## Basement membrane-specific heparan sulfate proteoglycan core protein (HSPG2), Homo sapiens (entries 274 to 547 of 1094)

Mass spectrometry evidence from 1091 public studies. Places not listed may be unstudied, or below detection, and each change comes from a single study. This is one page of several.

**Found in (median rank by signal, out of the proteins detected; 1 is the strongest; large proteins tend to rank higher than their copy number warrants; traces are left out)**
  soleus muscle | #700 of 4700 (2 studies, 420 to 980)
  KURAMOCHI cells | #730 of 5100 (1 study)
  uterine fluid | #510 of 2400 (1 study)
  TEX cells | #860 of 6800 (1 study)
  cerebellum | #650 of 3700 (3 studies, 380 to 1300)
  intestinal organoid monolayers (Homo sapiens with microbial community) | #840 of 6300 (1 study)
  lung adenocarcinoma cells | #810 of 5600 (3 studies, 400 to 1300)
  pancreatic β-like cell spheroids | #530 of 2400 (1 study)
  nasal secretions | #410 of 1400 (1 study)
  melanoma tumor | #580 of 2700 (1 study)
  brain | #800 of 5100 (3 studies, 590 to 1300)
  epidermis | #580 of 2600 (1 study)
  bronchial epithelial cells (Homo sapiens with Severe acute respiratory syndrome-related coronavirus) | #860 of 5400 (1 study)
  skin fibroblasts | #730 of 3900 (10 studies, middle half 380 to 1700)
  blood | #370 of 950 (1 study)
  honeycomb cyst airway | #710 of 3500 (1 study)
  LS1034 cells | #1100 of 7900 (1 study)
  ovary | #730 of 3600 (2 studies, 710 to 750)
  BT-20 cells | #1100 of 8100 (1 study)
  high-grade glioma | #720 of 3500 (2 studies, 670 to 780)
  pancreatic ductal adenocarcinoma xenograft (Homo sapiens with Mus musculus) | #650 of 2800 (1 study)
  foreskin fibroblasts | #870 of 4900 (2 studies, 44 to 1700)
  blood serum | #250 of 400 (8 studies, middle half 230 to 270)
  intestine | #610 of 2400 (2 studies, 100 to 1100)
  menstrual blood-derived mesenchymal stem cells | #450 of 1300 (1 study)
  placenta | #500 of 1500 (2 studies, 110 to 890)
  dermal fibroblasts | #970 of 5700 (8 studies, middle half 300 to 2000)
  surgical drain fluid | #530 of 1700 (1 study)
  inner foreskin | #310 of 580 (1 study)
  small airway | #660 of 2600 (1 study)
  mural thrombus | #540 of 1700 (1 study)
  transplanted colon organoids | #890 of 4700 (1 study)
  LPS141 cells | #1100 of 6600 (1 study)
  H9 embryonic stem cells | #880 of 4600 (1 study)
  blood plasma | #300 of 520 (16 studies, middle half 250 to 350)
  articular chondrocytes | #840 of 4000 (2 studies, 79 to 1600)
  drain fluid | #510 of 1500 (1 study)
  outer foreskin | #330 of 600 (1 study)
  H226 cells | #750 of 3100 (1 study)
  SU.86.86 cells | #1200 of 7900 (1 study)
  JHOC-5 cells | #1100 of 6900 (2 studies, 960 to 1300)
  brainstem | #860 of 4000 (1 study)
  iPSC-derived cardiomyocyte differentiation culture | #900 of 4400 (1 study)
  bronchial epithelial cells | #930 of 4600 (2 studies, 900 to 960)
  liver | #940 of 4700 (21 studies, middle half 340 to 1300)
  anus | #700 of 2600 (1 study)
  trophoblast stem cells | #1000 of 5200 (2 studies, 550 to 1500)
  hepatocyte-like cells | #810 of 3300 (1 study)
  olfactory bulb | #780 of 3000 (2 studies, 680 to 880)
  MD55A3 cells | #1200 of 7700 (1 study)
  hESC-derived organoids | #1200 of 7200 (1 study)
  rectal cancer | #910 of 4000 (1 study)
  gastric tumor tissue immune cells | #580 of 1600 (1 study)
  seminal vesicle | #620 of 1800 (1 study)
  synovial fluid | #330 of 490 (1 study)
  astrocytes | #1000 of 4800 (2 studies, 80 to 2000)
  lung airway cells | #580 of 1500 (1 study)
  endometrial organoids | #490 of 1100 (1 study)
  ovarian clear cell carcinoma cells | #1200 of 6100 (1 study)
  thrombus | #730 of 2300 (1 study)
  dental pulp | #450 of 870 (1 study)
  duodenum | #560 of 1300 (2 studies, 410 to 720)
  white matter | #860 of 3100 (4 studies, 240 to 1400)
  patient-derived tumoroids | #1300 of 6600 (1 study)
  embryonic stem cells | #1300 of 6900 (5 studies, 350 to 3900)
  prostate tumor orthograft (Homo sapiens with Mus musculus) | #860 of 3100 (1 study)
  vertebral bone marrow | #430 of 760 (1 study)
  frontal cortex | #910 of 3300 (3 studies, 470 to 3800)
  NCI-H292 cells | #1200 of 6000 (1 study)
  hepatic progenitor cells | #910 of 3400 (1 study)
  IMR-90 cells | #1400 of 7500 (1 study)
  SNU-423 cells | #1300 of 6600 (1 study)
  bone marrow mesenchymal stromal cells | #1100 of 4800 (2 studies, 510 to 1700)
  diffuse intrinsic pontine glioma cells | #990 of 3800 (1 study)
  Caco-2 cells (Homo sapiens with Severe acute respiratory syndrome coronavirus 2) | #1200 of 5200 (3 studies, 1100 to 1400)
  SW1710 cells | #820 of 2500 (1 study)
  Ewing sarcoma xenograft tumors (Homo sapiens with Mus musculus) | #1200 of 5600 (1 study)
  UPMM2 cells | #900 of 3000 (1 study)
  sputum | #510 of 960 (1 study)
  UPMD2 cells | #930 of 3200 (1 study)
  cerebral organoids | #1300 of 6500 (6 studies, 110 to 2900)
  prostate tumor xenograft | #650 of 1500 (1 study)
  chorionic villi | #470 of 770 (1 study)
  naive B cells | #740 of 1800 (1 study)
  KYSE-270 cells | #1600 of 8300 (1 study)
  SK-HEP-1 cells | #1000 of 3600 (1 study)
  osteosarcoma cells | #1500 of 7100 (1 study)
  D283 Med cells | #1800 of 9600 (1 study)
  HEL92.1.7 cells | #1400 of 5800 (1 study)
  cerebral cortex | #1300 of 5500 (5 studies, 600 to 3700)
  colon goblet cells | #1500 of 6800 (1 study)
  EA.hy926 cells | #1600 of 7900 (2 studies, 1500 to 1800)
  Calu-3 cells (Homo sapiens with Severe acute respiratory syndrome coronavirus 2) | #1600 of 7400 (4 studies, 740 to 3300)
  endometrium | #1200 of 4000 (1 study)
  OVSAHO cells | #1300 of 5000 (1 study)
  SKOV3-IP1 cells | #1500 of 6300 (1 study)
  substantia nigra | #1300 of 5000 (2 studies, 1200 to 1400)
  CFPAC-1 cells | #890 of 2200 (2 studies, 520 to 1300)
  UPMM3 cells | #1100 of 3200 (1 study)
  right ventricle myocardium | #990 of 2600 (1 study)
  PC-3 cells | #1700 of 7200 (4 studies, 250 to 2300)
  intervertebral disc (Homo sapiens with Mycobacterium tuberculosis) | #730 of 1400 (1 study)
  ileal surface epithelium | #640 of 1100 (1 study)
  SW1990 cells | #1700 of 7000 (1 study)
  pelvis | #1500 of 5400 (1 study)
  Caki-2 cells | #1100 of 3300 (1 study)
  AC16 cells (Homo sapiens with Severe acute respiratory syndrome coronavirus 2) | #1300 of 4400 (1 study)
  SK-N-SH cells (Homo sapiens with Severe acute respiratory syndrome coronavirus 2) | #1400 of 4600 (1 study)
  pelvis bone marrow | #1500 of 5500 (1 study)
  RCC4 cells | #1700 of 6300 (1 study)
  glioblastoma tumor | #1200 of 3100 (1 study)
  Caco-2 cells | #1600 of 6000 (4 studies, 1000 to 3000)
  bone marrow mesenchymal stem cells | #1600 of 5500 (2 studies, 1000 to 2100)
  embryo | #730 of 1200 (1 study)
  CD8+ T cells | #970 of 2100 (1 study)
  hTERT RPE-1 cells | #1800 of 7100 (3 studies, 730 to 3500)
  myoblasts | #1300 of 3400 (1 study)
  myoblasts (Homo sapiens with Zika virus) | #1200 of 3300 (1 study)
  esophageal epithelium | #1100 of 2500 (1 study)
  granulosa cells | #1400 of 4000 (4 studies, 480 to 2200)
  SH-SY5Y cells | #2000 of 7500 (4 studies, 1300 to 4500)
  frontal lobe | #1200 of 3000 (1 study)
  vertebra | #1700 of 5700 (1 study)
  iPSC-derived neurons | #2000 of 7400 (2 studies, 1700 to 2300)
  Calu-3 cells | #2000 of 7400 (2 studies, 780 to 3200)
  hippocampal graft (Homo sapiens with Mus musculus) | #2100 of 7600 (1 study)
  temporal cortex | #1600 of 4800 (2 studies, 1500 to 1800)
  Purkinje cells | #1400 of 3400 (1 study)
  ECRF24 cells | #1400 of 3300 (1 study)
  vertebra bone marrow | #1800 of 5400 (1 study)
  giant cell tumor of bone cells | #2000 of 7000 (1 study)
  sperm | #2000 of 6300 (2 studies, 1700 to 2200)
  teratoma | #1500 of 3400 (1 study)
  HPAF-II cells | #1100 of 1900 (1 study)
  skeletal muscle myotubes | #1500 of 3400 (2 studies, 520 to 2400)
  VCaP cells | #2100 of 7100 (1 study)
  induced pluripotent stem cells | #2300 of 7700 (12 studies, middle half 1500 to 3400)
  gastric cancer cell lines | #2200 of 7500 (1 study)
  HPAC cells | #2000 of 6100 (1 study)
  SK-MEL-28 cells | #2700 of 11000 (1 study)
  olfactory neuroepithelial cells | #1400 of 2900 (1 study)
  1321N1 cells | #2800 of 11000 (1 study)
  A549-ACE2 cells (Homo sapiens with Severe acute respiratory syndrome coronavirus 2) | #1900 of 4800 (1 study)
  HBEC3-KT cells | #1800 of 4600 (1 study)
  adipose-derived stem cells | #1500 of 3100 (1 study)
  Hs 578T cells | #2000 of 5600 (2 studies, 480 to 3600)
  low-grade serous ovarian cancer cells | #1600 of 3400 (1 study)
  A549-ACE2 cells (Homo sapiens with Severe acute respiratory syndrome-related coronavirus) | #1900 of 4800 (1 study)
  prostate cancer cells | #1800 of 4500 (2 studies, 980 to 2700)
  U2OS cells | #2500 of 8000 (5 studies, 1200 to 6000)
  OKF6/TERT1 cells | #1800 of 4100 (1 study)
  induced hepatocytes | #2100 of 5900 (1 study)
  SaOS-2 cells | #2000 of 5400 (2 studies, 220 to 3900)
  induced neurons | #2200 of 5900 (3 studies, 1600 to 2700)
  EBC-1 cells | #2400 of 7100 (1 study)
  A375 cells | #2500 of 7400 (4 studies, 930 to 4400)
  synovial fibroblasts | #1800 of 4100 (2 studies, 1400 to 2200)
  HT-29 cells | #2300 of 6800 (5 studies, 210 to 4500)
  tumor interstitial fluid | #1400 of 2200 (1 study)
  WI-38 cells | #1500 of 2500 (1 study)
  myotubes | #1500 of 2500 (3 studies, 780 to 2500)
  bronchoalveolar lavage fluid | #1700 of 3300 (2 studies, 510 to 2800)
  HK-2 cells (Homo sapiens with Severe acute respiratory syndrome coronavirus 2) | #1900 of 4300 (1 study)
  HFF-1 cells | #2000 of 4700 (4 studies, 180 to 2700)
  SK-OV-3 cells | #2100 of 4800 (3 studies, 1600 to 2200)
  iPSC-derived midbrain progenitor cells | #2500 of 6700 (1 study)
  stem cell-derived islets | #2100 of 4700 (1 study)
  AGS cells | #2400 of 6400 (2 studies, 2300 to 2600)
  ChiPS4 cells | #1900 of 3900 (1 study)
  mammary xenograft tumor (Homo sapiens with Mus musculus) | #2800 of 8100 (1 study)
  RH36 cells | #2000 of 4300 (1 study)
  BeWo b30 cells | #2000 of 4000 (1 study)
  bone marrow stromal stem cells | #2000 of 3700 (1 study)
  BJ fibroblasts | #1600 of 2500 (1 study)
  Huh7 cells (Homo sapiens with SARS coronavirus) | #2600 of 6500 (1 study)
  cancer-associated fibroblasts | #2700 of 6700 (2 studies, 570 to 4800)
  Ishikawa cells | #2700 of 6800 (1 study)
  A549-ACE2 cells | #2200 of 4300 (1 study)
  MDA-MB-231 cells | #2500 of 5700 (11 studies, middle half 1200 to 3300)
  HFF cells infected with parasites (Toxoplasma gondii with Homo sapiens) | #2100 of 4000 (1 study)
  K029A cells | #2800 of 6600 (1 study)
  low-grade serous ovarian carcinoma cell lines | #2500 of 5500 (1 study)
  Huh7 cells (Homo sapiens with Severe acute respiratory syndrome coronavirus 2) | #2700 of 5900 (2 studies, 300 to 5000)
  HFF-1 cells (Homo sapiens with Monkeypox virus) | #2000 of 3000 (1 study)
  RPTEC/TERT1 cells | #1900 of 2700 (1 study)
  A549-hACE2 cells (Homo sapiens with Severe acute respiratory syndrome coronavirus 2) | #3000 of 6700 (1 study)
  CaOV3 cells | #2600 of 5000 (1 study)
  iPSC-derived neural cells | #3300 of 8300 (1 study)
  hepatocyte spheroids | #2100 of 3200 (1 study)
  NIH:OVCAR-3 cells | #2600 of 4900 (1 study)
  neural progenitor cells | #3200 of 7500 (2 studies, 2500 to 3900)
  A549-hACE2 cells | #3000 of 6700 (1 study)
  Huh7 cells | #3200 of 7400 (7 studies, 2100 to 5000)
  CD4+CCR6+ T cells | #2600 of 5000 (1 study)
  NCI-H1650 cells | #2200 of 3300 (1 study)
  cultured adipocytes | #2900 of 6000 (1 study)
  naive pluripotent stem cells | #2500 of 4300 (1 study)
  OVCAR-8 cells | #3100 of 6600 (1 study)
  monocyte-derived macrophages | #2600 of 4500 (2 studies, 970 to 4100)
  keratinocytes | #2700 of 4900 (1 study)
  AsPC-1 cells | #3100 of 6700 (1 study)
  MDA-MB-468 cells | #4000 of 11000 (1 study)
  nasal epithelium ALI culture | #2500 of 4300 (1 study)
  nasal epithelium ALI culture (Homo sapiens with Severe acute respiratory syndrome coronavirus 2) | #2600 of 4300 (1 study)
  A-498 cells | #3400 of 7400 (1 study)
  Huh7 cells (Homo sapiens with MERS coronavirus) | #3200 of 6900 (1 study)
  hepatocytes | #2800 of 5200 (2 studies, 2600 to 3100)
  Huh7 xenograft tumor (Homo sapiens with Mus musculus) | #2600 of 4400 (1 study)
  HLE-B3 cells | #2700 of 4600 (1 study)
  SET-2 cells | #3100 of 5900 (1 study)
  SUM159PT cells | #3200 of 6400 (1 study)
  HMC3 cells | #3600 of 8100 (2 studies, 2500 to 4600)
  LS180 cells | #4200 of 11000 (1 study)
  T-REx-293 cells | #3800 of 8900 (1 study)
  PANC-1 cells | #3400 of 7200 (4 studies, 1200 to 4600)
  H4 cells | #2900 of 5100 (1 study)
  brain organoids (Homo sapiens with Oropouche virus) | #3000 of 5200 (1 study)
  cultured cancer cells | #3800 of 8300 (1 study)
  HSMM-C3 cells | #2700 of 4100 (1 study)
  HepG2 cells | #3600 of 7200 (13 studies, middle half 2300 to 4300)
  C-28/I2 cells | #2600 of 3800 (1 study)
  meibomian gland carcinoma cells | #2600 of 3800 (1 study)
  A549 cells | #3600 of 7200 (9 studies, middle half 3200 to 4200)
  HCT116 cells | #3900 of 8300 (5 studies, 3200 to 5400)
  prostate cancer organoids | #3600 of 7100 (1 study)
  WM239A cells | #3700 of 7200 (1 study)
  A549 cells (Homo sapiens with Simian adenovirus Y25 with Severe acute respiratory syndrome coronavirus 2) | #3600 of 6400 (1 study)
  SCaBER cells | #3300 of 5400 (1 study)
  RKO cells | #3700 of 7000 (1 study)
  MEG-01 cells | #3800 of 7300 (2 studies, 3500 to 4200)
  MCF10A cells | #3800 of 7400 (3 studies, 3700 to 5900)
  MCF-7 cells | #4000 of 7300 (4 studies, 2600 to 4800)
  HaCaT cells (Homo sapiens with Human alphaherpesvirus 1) | #3900 of 6600 (1 study)
  THP-1 cells | #4000 of 7100 (1 study)
  telencephalic organoids | #3700 of 5900 (1 study)
  RD cells | #4300 of 7700 (2 studies, 2800 to 5700)
  skin tumor | #3900 of 6500 (1 study)
  BT-549 cells | #4200 of 7200 (2 studies, 3600 to 4700)
  GAMG cells | #4000 of 6600 (1 study)
  cervical squamous cell carcinoma cells | #3900 of 6300 (1 study)
  IGROV1 cells | #3600 of 5200 (1 study)
  stem cell-derived cerebral organoids | #3700 of 5600 (1 study)
  PEO1 cells | #3900 of 6300 (1 study)
  KM12L4a cells | #3800 of 5600 (1 study)
  KBM-7 cells | #4400 of 7500 (1 study)
  peripheral blood AML blasts | #3800 of 5500 (1 study)
  BE(2)-C cells | #4400 of 7400 (1 study)
  A673 cells | #4100 of 6300 (1 study)
  pancreatic cancer cells | #4100 of 6300 (1 study)
  cancer cell lines | #4200 of 6600 (1 study)
  A549 cells (Homo sapiens with Influenza A virus) | #4800 of 8600 (1 study)
  GP2d cells | #4300 of 6700 (1 study)
  HAP1 cells | #4600 of 7900 (4 studies, 3600 to 5100)
  H441 cells | #4600 of 7700 (2 studies, 4500 to 4600)
  K562 cells | #4600 of 7700 (7 studies, 1700 to 5200)
  trophectoderm-like cells | #4900 of 8600 (1 study)
  NCI-H660 cells | #5100 of 9500 (1 study)
  COR-L24 cells | #4900 of 8500 (1 study)
  skin organoid epidermis | #4500 of 7100 (1 study)
  293T cells | #4700 of 7600 (1 study)
  OV231 cells | #4600 of 7200 (1 study)
  cholangiocytes | #4700 of 7500 (1 study)
  KM12SM cells | #4500 of 6700 (1 study)
  iPSC-derived neuronal cells | #4900 of 7600 (1 study)
  OVCAR-3 cells | #5200 of 8700 (2 studies, 3900 to 6500)
  293T cells (Homo sapiens with Severe acute respiratory syndrome coronavirus 2) | #4900 of 7600 (1 study)
  SW620 cells | #4900 of 7200 (1 study)
  HaCaT cells | #5200 of 8100 (2 studies, 4100 to 6300)
  A431 cells | #5300 of 8000 (2 studies, 5100 to 5400)
  HEK293 cells | #5200 of 7700 (4 studies, 4500 to 6200)
  NALM-6 cells | #5400 of 8100 (1 study)
  iPSC-derived macrophages | #6000 of 9100 (1 study)
  HT-1080 cells | #5700 of 8200 (1 study)
  KCNR cells | #6100 of 8700 (1 study)